**PF3D7_1356300 (E2 ubiquitin-conjugating enzyme) in Plasmodium falciparum**

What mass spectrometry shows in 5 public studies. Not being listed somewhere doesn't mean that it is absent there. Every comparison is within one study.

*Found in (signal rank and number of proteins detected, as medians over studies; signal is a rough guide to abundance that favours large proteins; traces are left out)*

  stage V gametocytes | no. 260 of 2300 (1 study)
  cultured cells (Plasmodium falciparum with Homo sapiens) | no. 470 of 2600 (1 study)
  cultured cells | no. 880 of 3800 (2 studies, 640 to 1100)
  asexual blood stage (Plasmodium falciparum with Homo sapiens) | no. 1500 of 5900 (1 study)
  gametocytes | no. 2700 of 4300 (1 study)